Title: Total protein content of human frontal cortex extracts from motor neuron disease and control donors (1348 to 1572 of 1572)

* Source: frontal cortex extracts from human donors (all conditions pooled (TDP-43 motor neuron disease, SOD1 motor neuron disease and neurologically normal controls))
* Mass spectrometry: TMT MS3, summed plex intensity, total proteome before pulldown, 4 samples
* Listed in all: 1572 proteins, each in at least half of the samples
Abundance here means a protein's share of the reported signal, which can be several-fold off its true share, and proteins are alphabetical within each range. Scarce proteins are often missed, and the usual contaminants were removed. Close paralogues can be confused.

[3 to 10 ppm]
{"Gene": "A1BG", "Protein id": "P04217"}
{"Gene": "ABI2", "Protein id": "Q9NYB9"}
{"Gene": "ABLIM1", "Protein id": "O14639"}
{"Gene": "ACAD8", "Protein id": "Q9UKU7"}
{"Gene": "ACSL6", "Protein id": "Q9UKU0"}
{"Gene": "ACSS3", "Protein id": "Q9H6R3"}
{"Gene": "ACTR1B", "Protein id": "P42025"}
{"Gene": "ADAM23", "Protein id": "O75077"}
{"Gene": "AGFG1", "Protein id": "P52594"}
{"Gene": "AIMP1", "Protein id": "Q12904"}
{"Gene": "AMER2", "Protein id": "Q8N7J2"}
{"Gene": "AMPD2", "Protein id": "Q01433"}
{"Gene": "ANKRD29", "Protein id": "Q8N6D5"}
{"Gene": "APRT", "Protein id": "P07741"}
{"Gene": "ARHGAP26", "Protein id": "Q9UNA1"}
{"Gene": "ARMC1", "Protein id": "Q9NVT9"}
{"Gene": "ATP2B3", "Protein id": "Q16720"}
{"Gene": "ATP5MG", "Protein id": "O75964"}
{"Gene": "BCKDHB", "Protein id": "P21953"}
{"Gene": "BDH1", "Protein id": "Q02338"}
{"Gene": "BZW1/BZW2", "Protein id": "Q7L1Q6"}
{"Gene": "C11orf68", "Protein id": "Q9H3H3"}
{"Gene": "CACNB4/CACNB1/CACNB2", "Protein id": "O00305"}
{"Gene": "CBX3", "Protein id": "Q13185"}
{"Gene": "CDK5", "Protein id": "Q00535"}
{"Gene": "CFB", "Protein id": "P00751"}
{"Gene": "COQ9", "Protein id": "O75208"}
{"Gene": "CP", "Protein id": "P00450"}
{"Gene": "CPSF6", "Protein id": "Q16630"}
{"Gene": "CTNND2", "Protein id": "Q9UQB3"}
{"Gene": "CUL5", "Protein id": "Q93034"}
{"Gene": "CYTH1/CYTH2/CYTH3", "Protein id": "Q15438"}
{"Gene": "DEK", "Protein id": "P35659"}
{"Gene": "DHRS4", "Protein id": "Q9BTZ2"}
{"Gene": "DHRS7", "Protein id": "Q9Y394"}
{"Gene": "DNAJB2", "Protein id": "P25686"}
{"Gene": "DNPEP", "Protein id": "Q9ULA0"}
{"Gene": "DUSP3", "Protein id": "P51452"}
{"Gene": "ECHDC1", "Protein id": "Q9NTX5"}
{"Gene": "EFTUD2", "Protein id": "Q15029"}
{"Gene": "EIF3B", "Protein id": "P55884"}
{"Gene": "EIF3F", "Protein id": "O00303"}
{"Gene": "EPS15L1", "Protein id": "Q9UBC2"}
{"Gene": "ESYT2", "Protein id": "A0FGR8"}
{"Gene": "ETFDH", "Protein id": "Q16134"}
{"Gene": "EVL", "Protein id": "Q9UI08"}
{"Gene": "FAM120A", "Protein id": "Q9NZB2"}
{"Gene": "FECH", "Protein id": "P22830"}
{"Gene": "FERMT2", "Protein id": "Q96AC1"}
{"Gene": "FUBP1", "Protein id": "Q96AE4"}
{"Gene": "FUS", "Protein id": "P35637"}
{"Gene": "GATD1", "Protein id": "Q8NB37"}
{"Gene": "GCA", "Protein id": "P28676"}
{"Gene": "GCLC", "Protein id": "P48506"}
{"Gene": "GDAP1L1", "Protein id": "Q96MZ0"}
{"Gene": "GMPS", "Protein id": "P49915"}
{"Gene": "GNA11", "Protein id": "P29992"}
{"Gene": "GSTK1", "Protein id": "Q9Y2Q3"}
{"Gene": "HACD3", "Protein id": "Q9P035"}
{"Gene": "HEXA", "Protein id": "P06865"}
{"Gene": "HMGN1", "Protein id": "P05114"}
{"Gene": "HUWE1", "Protein id": "Q7Z6Z7"}
{"Gene": "IGHM", "Protein id": "P01871"}
{"Gene": "ITFG1", "Protein id": "Q8TB96"}
{"Gene": "ITSN1/ITSN2", "Protein id": "Q15811"}
{"Gene": "KPNA4/KPNA3", "Protein id": "O00629"}
{"Gene": "LANCL2", "Protein id": "Q9NS86"}
{"Gene": "LARP1", "Protein id": "Q6PKG0"}
{"Gene": "LCP1", "Protein id": "P13796"}
{"Gene": "LGI1", "Protein id": "O95970"}
{"Gene": "LMNB2", "Protein id": "Q03252"}
{"Gene": "LRG1", "Protein id": "P02750"}
{"Gene": "LRRC47", "Protein id": "Q8N1G4"}
{"Gene": "LSM12", "Protein id": "Q3MHD2"}
{"Gene": "LSM8", "Protein id": "O95777"}
{"Gene": "MADD", "Protein id": "Q8WXG6"}
{"Gene": "MAP1S", "Protein id": "Q66K74"}
{"Gene": "MAP7D1", "Protein id": "Q3KQU3"}
{"Gene": "MAT2B", "Protein id": "Q9NZL9"}
{"Gene": "MOB1A/MOB1B", "Protein id": "Q9H8S9"}
{"Gene": "MTCL3", "Protein id": "Q5TF21"}
{"Gene": "MYCBP2", "Protein id": "O75592"}
{"Gene": "NAMPT", "Protein id": "P43490"}
{"Gene": "NCEH1", "Protein id": "Q6PIU2"}
{"Gene": "NDUFAF2", "Protein id": "Q8N183"}
{"Gene": "NT5C2", "Protein id": "P49902"}
{"Gene": "NTRK2", "Protein id": "Q16620"}
{"Gene": "OGFRL1", "Protein id": "Q5TC84"}
{"Gene": "PAM", "Protein id": "P19021"}
{"Gene": "PC", "Protein id": "P11498"}
{"Gene": "PDE1A", "Protein id": "P54750"}
{"Gene": "PDK3", "Protein id": "Q15120"}
{"Gene": "PDLIM5", "Protein id": "Q96HC4"}
{"Gene": "PEF1", "Protein id": "Q9UBV8"}
{"Gene": "PIN4", "Protein id": "Q9Y237"}
{"Gene": "PIP4K2C", "Protein id": "Q8TBX8"}
{"Gene": "PLCD1", "Protein id": "P51178"}
{"Gene": "PPP1R12A", "Protein id": "O14974"}
{"Gene": "PPP2R5D", "Protein id": "Q14738"}
{"Gene": "PRKCG", "Protein id": "P05129"}
{"Gene": "PRODH", "Protein id": "O43272"}
{"Gene": "PSMD1", "Protein id": "Q99460"}
{"Gene": "PSMD7", "Protein id": "P51665"}
{"Gene": "PSME2", "Protein id": "Q9UL46"}
{"Gene": "PTK2B", "Protein id": "Q14289"}
{"Gene": "RAB21", "Protein id": "Q9UL25"}
{"Gene": "RARS1", "Protein id": "P54136"}
{"Gene": "RASAL1", "Protein id": "O95294"}
{"Gene": "RMDN1", "Protein id": "Q96DB5"}
{"Gene": "RPL13A", "Protein id": "P40429"}
{"Gene": "RPL23", "Protein id": "P62829"}
{"Gene": "RPL32", "Protein id": "P62910"}
{"Gene": "RPL38", "Protein id": "P63173"}
{"Gene": "RPS3", "Protein id": "P23396"}
{"Gene": "RPS9", "Protein id": "P46781"}
{"Gene": "SAFB", "Protein id": "Q15424"}
{"Gene": "SARS2", "Protein id": "Q9NP81"}
{"Gene": "SBF1", "Protein id": "O95248"}
{"Gene": "SCARB2", "Protein id": "Q14108"}
{"Gene": "SCFD1", "Protein id": "Q8WVM8"}
{"Gene": "SCLY", "Protein id": "Q96I15"}
{"Gene": "SERPINI1", "Protein id": "Q99574"}
{"Gene": "SF3A3", "Protein id": "Q12874"}
{"Gene": "SF3B3", "Protein id": "Q15393"}
{"Gene": "SLC25A11", "Protein id": "Q02978"}
{"Gene": "SLC6A17", "Protein id": "Q9H1V8"}
{"Gene": "SLIRP", "Protein id": "Q9GZT3"}
{"Gene": "SND1", "Protein id": "Q7KZF4"}
{"Gene": "SNRPD2", "Protein id": "P62316"}
{"Gene": "SNX1", "Protein id": "Q13596"}
{"Gene": "SORBS1", "Protein id": "Q9BX66"}
{"Gene": "SPP1", "Protein id": "P10451"}
{"Gene": "SPTB", "Protein id": "P11277"}
{"Gene": "SUMF2", "Protein id": "Q8NBJ7"}
{"Gene": "SYNGAP1", "Protein id": "Q96PV0"}
{"Gene": "SYNGR3", "Protein id": "O43761"}
{"Gene": "TARDBP", "Protein id": "Q13148"}
{"Gene": "TGM2", "Protein id": "P21980"}
{"Gene": "TMX4", "Protein id": "Q9H1E5"}
{"Gene": "TNPO1/TNPO2", "Protein id": "Q92973"}
{"Gene": "TOP1", "Protein id": "P11387"}
{"Gene": "TPM2", "Protein id": "P07951"}
{"Gene": "TPR", "Protein id": "P12270"}
{"Gene": "TSPAN8", "Protein id": "P19075"}
{"Gene": "TXNDC5", "Protein id": "Q8NBS9"}
{"Gene": "UBAP2L", "Protein id": "Q14157"}
{"Gene": "UBE2A/UBE2B", "Protein id": "P49459"}
{"Gene": "UBE2Z", "Protein id": "Q9H832"}
{"Gene": "UBQLN2", "Protein id": "Q9UHD9"}
{"Gene": "VAC14", "Protein id": "Q08AM6"}
{"Gene": "WDR37", "Protein id": "Q9Y2I8"}
{"Gene": "XPNPEP1", "Protein id": "Q9NQW7"}
{"Gene": "XPO1", "Protein id": "O14980"}

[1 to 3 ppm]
{"Gene": "ACTR10", "Accession": "Q9NZ32"}
{"Gene": "AFG3L2", "Accession": "Q9Y4W6"}
{"Gene": "AP3M2/AP3M1", "Accession": "P53677"}
{"Gene": "ARFIP2", "Accession": "P53365"}
{"Gene": "ARMT1", "Accession": "Q9H993"}
{"Gene": "BCKDHA", "Accession": "P12694"}
{"Gene": "COL1A1", "Accession": "P02452"}
{"Gene": "COPA", "Accession": "P53621"}
{"Gene": "COQ5", "Accession": "Q5HYK3"}
{"Gene": "CSE1L", "Accession": "P55060"}
{"Gene": "CSNK2A2", "Accession": "P19784"}
{"Gene": "DGLUCY", "Accession": "Q7Z3D6"}
{"Gene": "DHX15", "Accession": "O43143"}
{"Gene": "DYNC1LI1", "Accession": "Q9Y6G9"}
{"Gene": "EHD1", "Accession": "Q9H4M9"}
{"Gene": "EHD2", "Accession": "Q9NZN4"}
{"Gene": "EIF1AX/EIF1AY", "Accession": "P47813"}
{"Gene": "EIF3C/EIF3CL", "Accession": "Q99613"}
{"Gene": "EIF3M", "Accession": "Q7L2H7"}
{"Gene": "EPB41", "Accession": "P11171"}
{"Gene": "ETF1", "Accession": "P62495"}
{"Gene": "GAMT", "Accession": "Q14353"}
{"Gene": "GFM1", "Accession": "Q96RP9"}
{"Gene": "GIT1/GIT2", "Accession": "Q9Y2X7"}
{"Gene": "HCLS1", "Accession": "P14317"}
{"Gene": "HYCC2", "Accession": "Q8IXS8"}
{"Gene": "IFI16", "Accession": "Q16666"}
{"Gene": "IQGAP1", "Accession": "P46940"}
{"Gene": "ITPR1", "Accession": "Q14643"}
{"Gene": "KIF1A", "Accession": "Q12756"}
{"Gene": "LRRC20", "Accession": "Q8TCA0"}
{"Gene": "LZTFL1", "Accession": "Q9NQ48"}
{"Gene": "MARS1", "Accession": "P56192"}
{"Gene": "MT-ATP6", "Accession": "P00846"}
{"Gene": "MYO6", "Accession": "Q9UM54"}
{"Gene": "NLGN2/NLGN1", "Accession": "Q8NFZ4"}
{"Gene": "NUDCD3", "Accession": "Q8IVD9"}
{"Gene": "PBXIP1", "Accession": "Q96AQ6"}
{"Gene": "PCNX2", "Accession": "A6NKB5"}
{"Gene": "PIP4K2B", "Accession": "P78356"}
{"Gene": "PITPNB", "Accession": "P48739"}
{"Gene": "PRKCB", "Accession": "P05771"}
{"Gene": "PSMC1", "Accession": "P62191"}
{"Gene": "PSMC5", "Accession": "P62195"}
{"Gene": "PSMC6", "Accession": "P62333"}
{"Gene": "PSMD3", "Accession": "O43242"}
{"Gene": "PSMD6", "Accession": "Q15008"}
{"Gene": "RAB9A/RAB9B", "Accession": "P51151"}
{"Gene": "RALY", "Accession": "Q9UKM9"}
{"Gene": "RAP1GAP2", "Accession": "Q684P5"}
{"Gene": "RPN1", "Accession": "P04843"}
{"Gene": "RPS16", "Accession": "P62249"}
{"Gene": "RPS25", "Accession": "P62851"}
{"Gene": "RUVBL1", "Accession": "Q9Y265"}
{"Gene": "SDR39U1", "Accession": "Q9NRG7"}
{"Gene": "SEC31A", "Accession": "O94979"}
{"Gene": "SMARCC1/SMARCC2", "Accession": "Q92922"}
{"Gene": "SNX5", "Accession": "Q9Y5X3"}
{"Gene": "SRP54", "Accession": "P61011"}
{"Gene": "STUB1", "Accession": "Q9UNE7"}
{"Gene": "SYNPR", "Accession": "Q8TBG9"}
{"Gene": "TBCE", "Accession": "Q15813"}
{"Gene": "TMED2", "Accession": "Q15363"}
{"Gene": "UQCR10", "Accession": "Q9UDW1"}
{"Gene": "VPS13C", "Accession": "Q709C8"}
{"Gene": "WDR47", "Accession": "O94967"}

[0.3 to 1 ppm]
{"Gene name": "CSNK1D/CSNK1E", "Protein id": "P48730"}
{"Gene name": "NUMA1", "Protein id": "Q14980"}
{"Gene name": "PPP3CC", "Protein id": "P48454"}
{"Gene name": "SRCIN1", "Protein id": "Q9C0H9"}

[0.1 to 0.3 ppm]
{"Gene": "BCAS2", "Accession": "O75934"}
{"Gene": "PRR36", "Accession": "Q9H6K5"}